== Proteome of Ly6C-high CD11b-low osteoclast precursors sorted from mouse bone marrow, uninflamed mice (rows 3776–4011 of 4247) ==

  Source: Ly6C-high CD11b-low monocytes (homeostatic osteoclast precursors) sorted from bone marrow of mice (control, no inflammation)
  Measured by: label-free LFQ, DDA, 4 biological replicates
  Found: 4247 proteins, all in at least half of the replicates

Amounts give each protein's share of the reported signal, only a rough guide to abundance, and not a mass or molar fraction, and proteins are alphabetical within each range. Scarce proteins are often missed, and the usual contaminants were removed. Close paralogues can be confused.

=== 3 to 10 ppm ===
  Aar2, Protein AAR2 homolog
  Abca7, ATP-binding cassette sub-family A member 7
  Abhd16a, Phosphatidylserine lipase ABHD16A
  Actr5, Actin-related protein 5
  Agap3, Arf-GAP with GTPase, ANK repeat and PH domain-containing protein 3
  Agpat1, 1-acyl-sn-glycerol-3-phosphate acyltransferase alpha
  Agpat5, 1-acyl-sn-glycerol-3-phosphate acyltransferase epsilon
  Aim2, Interferon-inducible protein AIM2
  Akt2, RAC-beta serine/threonine-protein kinase
  Anapc2, Anaphase-promoting complex subunit 2
  Ankmy2, Ankyrin repeat and MYND domain-containing protein 2
  Ankzf1, tRNA endonuclease ANKZF1
  Ano6, Anoctamin-6
  Aoah, Acyloxyacyl hydrolase
  Arpc1a, Actin-related protein 2/3 complex subunit 1A
  B3gnt8, UDP-GlcNAc:betaGal beta-1,3-N-acetylglucosaminyltransferase 8
  Bcl2, Apoptosis regulator Bcl-2
  Becn1, Beclin-1
  Blm, RecQ-like DNA helicase BLM
  Bloc1s1, Biogenesis of lysosome-related organelles complex 1 subunit 1
  Bnip2, BCL2/adenovirus E1B 19 kDa protein-interacting protein 2
  Borcs5, BLOC-1-related complex subunit 5
  Bpnt2, Golgi-resident adenosine 3',5'-bisphosphate 3'-phosphatase
  Brd1, Bromodomain-containing protein 1
  C2cd5, C2 domain-containing protein 5
  Ca2, Carbonic anhydrase 2
  Camk1, Calcium/calmodulin-dependent protein kinase type 1
  Ccdc88a, Girdin
  Ccdc93, Coiled-coil domain-containing protein 93
  Ccnb1, G2/mitotic-specific cyclin-B1
  Ccnb2, G2/mitotic-specific cyclin-B2
  Cd2bp2, CD2 antigen cytoplasmic tail-binding protein 2
  Cdc123, Translation initiation factor eIF2 assembly protein
  Cdc42ep4, Cdc42 effector protein 4
  Cdk12, Cyclin-dependent kinase 12
  Celf1, CUGBP Elav-like family member 1
  Cenpe, Centromere-associated protein E
  Chtf18, Chromosome transmission fidelity protein 18 homolog
  Cnot8, CCR4-NOT transcription complex subunit 8
  Cog1, Conserved oligomeric Golgi complex subunit 1
  Cog4, Conserved oligomeric Golgi complex subunit 4
  Cog7, Conserved oligomeric Golgi complex subunit 7
  Commd10, COMM domain-containing protein 10
  Commd5, COMM domain-containing protein 5
  Coq7, NADPH-dependent 3-demethoxyubiquinone 3-hydroxylase, mitochondrial
  Cox7a2, Cytochrome c oxidase subunit 7A2, mitochondrial
  Ctnna1, Catenin alpha-1
  Cul4a, Cullin-4A
  Cyria, CYFIP-related Rac1 interactor A
  Dapp1, Dual adapter for phosphotyrosine and 3-phosphotyrosine and 3-phosphoinositide
  Dcp2, m7GpppN-mRNA hydrolase
  Ddx49, Probable ATP-dependent RNA helicase DDX49
  Dennd1a, DENN domain-containing protein 1A
  Dffa, DNA fragmentation factor subunit alpha
  Dhrs7b, Dehydrogenase/reductase SDR family member 7B
  Dhx34, Probable ATP-dependent RNA helicase DHX34
  Dicer1, Endoribonuclease Dicer
  Dnajc5, DnaJ homolog subfamily C member 5
  Dvl2, Segment polarity protein dishevelled homolog DVL-2
  Ecd, Protein ecdysoneless homolog
  Eepd1, Endonuclease/exonuclease/phosphatase family domain-containing protein 1
  Eif2ak3, Eukaryotic translation initiation factor 2-alpha kinase 3
  Eif4enif1, Eukaryotic translation initiation factor 4E transporter
  Ergic3, Endoplasmic reticulum-Golgi intermediate compartment protein 3
  Exog, Nuclease EXOG, mitochondrial
  Eya3, Protein phosphatase EYA3
  Faim, Fas apoptotic inhibitory molecule 1
  Fam98a, Protein FAM98A
  Fam98c, Family with sequence similarity 98, member C
  Fancd2, Fanconi anemia group D2 protein homolog
  Fbxo7, F-box only protein 7
  Fundc1, FUN14 domain-containing protein 1
  Gabpb1, GA-binding protein subunit beta-1
  Galc, Galactocerebrosidase
  Galt, Galactose-1-phosphate uridylyltransferase
  Ganc, Neutral alpha-glucosidase C
  Gcc1, GRIP and coiled-coil domain-containing protein 1
  Gemin2, Gem-associated protein 2
  Gmeb2, Glucocorticoid modulatory element-binding protein 2
  Gne, Bifunctional UDP-N-acetylglucosamine 2-epimerase/N-acetylmannosamine kinase
  Golm1, Golgi membrane protein 1
  Gpaa1, GPI-anchor transamidase component GPAA1
  Gpn1, GPN-loop GTPase 1
  Gpsm3, G-protein-signaling modulator 3
  Gstt2, Glutathione S-transferase theta-2
  H2-M3, Histocompatibility 2, M region locus 3
  Hacd3, Very-long-chain (3R)-3-hydroxyacyl-CoA dehydratase 3
  Haus3, HAUS augmin-like complex subunit 3
  Haus5, HAUS augmin-like complex subunit 5
  Hdac3, Histone deacetylase 3
  Helz2, 3'-5' exoribonuclease HELZ2
  Higd2a, HIG1 domain family member 2A
  Hmg20b, SWI/SNF-related matrix-associated actin-dependent regulator of chromatin subfamily E member 1-related
  Hpx, Hemopexin
  Hspa1a/Hspa1b, Heat shock 70 kDa protein 1A
  Icam1, Intercellular adhesion molecule 1
  Idua, Alpha-L-iduronidase
  Ifngr1, Interferon gamma receptor 1
  Ifrd2, Interferon-related developmental regulator 2
  Inpp1, Inositol polyphosphate 1-phosphatase
  Ints12, Integrator complex subunit 12
  Ipo8, Importin-8
  Irf9, Interferon regulatory factor 9
  Itgb3, Integrin beta-3
  Itprip, Inositol 1,4,5-trisphosphate receptor-interacting protein
  Katnb1, Katanin p80 WD40 repeat-containing subunit B1
  Khnyn, Protein KHNYN
  Kif18b, Kinesin-like protein KIF18B
  Kmt2a, Histone-lysine N-methyltransferase 2A
  Lsm1, U6 snRNA-associated Sm-like protein LSm1
  Lypla1, Acyl-protein thioesterase 1
  Map2k6, Dual specificity mitogen-activated protein kinase kinase 6
  Map3k6, Mitogen-activated protein kinase kinase kinase 6
  Mcm3ap, Germinal-center associated nuclear protein
  Med19, Mediator of RNA polymerase II transcription subunit 19
  Med24, Mediator of RNA polymerase II transcription subunit 24
  Melk, Maternal embryonic leucine zipper kinase
  Met, Hepatocyte growth factor receptor
  Mettl16, RNA N(6)-adenosine-methyltransferase METTL16
  Mettl3, N(6)-adenosine-methyltransferase catalytic subunit METTL3
  Mfn1, Mitofusin-1
  Mindy3, Ubiquitin carboxyl-terminal hydrolase MINDY-3
  Mlh1, DNA mismatch repair protein Mlh1
  Mocs1, Molybdenum cofactor biosynthesis protein 1
  Mroh1, Maestro heat-like repeat-containing protein family member 1
  Mrpl2, Large ribosomal subunit protein uL2m
  Mrps11, Small ribosomal subunit protein uS11m
  Mrps15, Small ribosomal subunit protein uS15m
  Mrps16, Small ribosomal subunit protein bS16m
  Mrps31, Small ribosomal subunit protein mS31
  Mtm1, Myotubularin
  Mtmr1, Phosphatidylinositol-3-phosphate phosphatase MTMR1
  Mvb12a, Multivesicular body subunit 12A
  Mycbp2, E3 ubiquitin-protein ligase MYCBP2
  N4bp1, NEDD4-binding protein 1
  Nadk2, NAD kinase 2, mitochondrial
  Nanp, N-acylneuraminate-9-phosphatase
  Nckipsd, NCK-interacting protein with SH3 domain
  Ndufs4, NADH dehydrogenase [ubiquinone] iron-sulfur protein 4, mitochondrial
  Nelfe, Negative elongation factor E
  Nfkbib, NF-kappa-B inhibitor beta
  Ngly1, Peptide-N(4)-(N-acetyl-beta-glucosaminyl)asparagine amidase
  Nol11, Nucleolar protein 11
  Nrp1, Neuropilin-1
  Nsl1, Kinetochore-associated protein NSL1 homolog
  Nudt19, Acyl-coenzyme A diphosphatase NUDT19
  Odr4, Protein odr-4 homolog
  Ormdl2, ORM1-like protein 2
  Osbpl2, Oxysterol-binding protein-related protein 2
  Pan3, PAN2-PAN3 deadenylation complex subunit Pan3
  Parl, Presenilin-associated rhomboid-like protein, mitochondrial
  Pcif1, mRNA (2'-O-methyladenosine-N(6)-)-methyltransferase
  Pcnt, Pericentrin
  Pdcd2, Programmed cell death protein 2
  Pfkfb4, 6-phosphofructo-2-kinase/fructose-2,6-bisphosphatase 4
  Pfkm, ATP-dependent 6-phosphofructokinase, muscle type
  Phf10, PHD finger protein 10
  Phkb, Phosphorylase b kinase regulatory subunit beta
  Pih1d1, PIH1 domain-containing protein 1
  Pik3r2, Phosphatidylinositol 3-kinase regulatory subunit beta
  Pno1, RNA-binding protein PNO1
  Pnpo, Pyridoxine-5'-phosphate oxidase
  Polr1a, DNA-directed RNA polymerase I subunit RPA1
  Prkaca, cAMP-dependent protein kinase catalytic subunit alpha
  Prkag1, 5'-AMP-activated protein kinase subunit gamma-1
  Ptpmt1, Phosphatidylglycerophosphatase and protein-tyrosine phosphatase 1
  Pxk, PX domain-containing protein kinase-like protein
  Pxylp1, 2-phosphoxylose phosphatase 1
  Qtrt2, Queuine tRNA-ribosyltransferase accessory subunit 2
  Rars2, Probable arginine--tRNA ligase, mitochondrial
  Rasa1, Ras GTPase-activating protein 1
  Rbm19, Probable RNA-binding protein 19
  Rbm33, RNA-binding protein 33
  Rbm34, RNA-binding protein 34
  Rdh12, Retinol dehydrogenase 12
  Rnf113a2, Ring finger protein 113A2
  Rrp1, Ribosomal RNA processing protein 1 homolog A
  Rtn4ip1, NAD(P)H oxidoreductase RTN4IP1, mitochondrial
  Sco1, Protein SCO1 homolog, mitochondrial
  Scpep1, Retinoid-inducible serine carboxypeptidase
  Sdad1, Protein SDA1 homolog
  Senp3, Sentrin-specific protease 3
  Sfswap, Splicing factor, suppressor of white-apricot homolog
  Sgf29, SAGA-associated factor 29
  Sh3glb2, Endophilin-B2
  Sla, Src-like-adapter
  Slc25a51, Mitochondrial nicotinamide adenine dinucleotide transporter SLC25A51
  Slc27a4, Long-chain fatty acid transport protein 4
  Slc29a3, Equilibrative nucleoside transporter 3
  Slc33a1, Acetyl-coenzyme A transporter 1
  Slc38a10, Solute carrier family 38 member 10
  Slc7a5, Large neutral amino acids transporter small subunit 1
  Smpd2, Sphingomyelin phosphodiesterase 2
  Sowahc, Ankyrin repeat domain-containing protein SOWAHC
  Sppl2a, Signal peptide peptidase-like 2A
  Stk3, Serine/threonine-protein kinase 3
  Stn1, CST complex subunit STN1
  Synrg, Synergin gamma
  Taf6l, TAF6-like RNA polymerase II p300/CBP-associated factor-associated factor 65 kDa subunit 6L
  Taf8, Transcription initiation factor TFIID subunit 8
  Tfb1m, Dimethyladenosine transferase 1, mitochondrial
  Tfdp1, Transcription factor Dp-1
  Tfe3, Transcription factor E3
  Thada, tRNA (32-2'-O)-methyltransferase regulator THADA
  Them6, Protein THEM6
  Thoc7, THO complex subunit 7 homolog
  Timm13, Mitochondrial import inner membrane translocase subunit Tim13
  Tle3, Transducin-like enhancer protein 3
  Tp53rkb, EKC/KEOPS complex subunit Tp53rkb
  Tprkb, EKC/KEOPS complex subunit Tprkb
  Trabd, TraB domain-containing protein
  Trappc6b, Trafficking protein particle complex subunit 6B
  Trim16, Tripartite motif-containing protein 16
  Trim65, E3 ubiquitin-protein ligase TRIM65
  Trmt1, tRNA (guanine(26)-N(2))-dimethyltransferase
  Trmu, Mitochondrial tRNA-specific 2-thiouridylase 1
  Trps1, Zinc finger transcription factor Trps1
  Tsr2, Pre-rRNA-processing protein TSR2 homolog
  Ttc7a, Tetratricopeptide repeat protein 7A
  Txndc9, Thioredoxin domain-containing protein 9
  Tyk2, Non-receptor tyrosine-protein kinase TYK2
  Uba7, Ubiquitin-like modifier-activating enzyme 7
  Uck2, Uridine-cytidine kinase 2
  Vamp4, Vesicle-associated membrane protein 4
  Vps50, Syndetin
  Vps8, Vacuolar protein sorting-associated protein 8 homolog
  Vwa8, von Willebrand factor A domain-containing protein 8
  Wrnip1, ATPase WRNIP1
  Wwp2, NEDD4-like E3 ubiquitin-protein ligase WWP2
  Yeats2, YEATS domain-containing protein 2
  Zc3h7a, Zinc finger CCCH type containing 7 A
  Zfand2b, AN1-type zinc finger protein 2B
  Zfand6, AN1-type zinc finger protein 6
  Zfp930, Zinc finger protein 930
  Znf593, Zinc finger protein 593
  Znf771, Zinc finger protein 771